# Sus scrofa Uncharacterized protein (LSM14A)

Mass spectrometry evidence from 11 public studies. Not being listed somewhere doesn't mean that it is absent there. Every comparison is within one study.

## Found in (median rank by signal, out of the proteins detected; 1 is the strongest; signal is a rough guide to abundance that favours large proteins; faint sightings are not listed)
- duodenum	#1100 of 3500 (1 study)
- stomach fundus	#980 of 2400 (1 study)
- pancreatic ductal organoids	#2200 of 8300 (1 study)
- ileum	#1500 of 3300 (1 study)
- right atrium	#2300 of 5200 (1 study)
- pancreas	#2700 of 6500 (2 studies, 2100 to 3200)
- left atrium	#2400 of 5200 (1 study)
- right ventricle	#2400 of 5000 (1 study)
- left ventricle	#2400 of 5000 (1 study)
- lung	#2700 of 6100 (1 study)
- liver	#2600 of 5600 (1 study)
- jejunum	#2100 of 3500 (1 study)
- endometrium	#2800 of 5100 (1 study)
- anterior pituitary cells	#3500 of 6400 (1 study)
- lung	#3000 of 4600 (1 study)
- longissimus dorsi muscle	#3500 of 5100 (1 study)

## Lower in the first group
- 6 months vs 0 months old, large-body Lijiang pigs — longissimus dorsi muscle of large-body Lijiang pigs — 2.5× (n=3)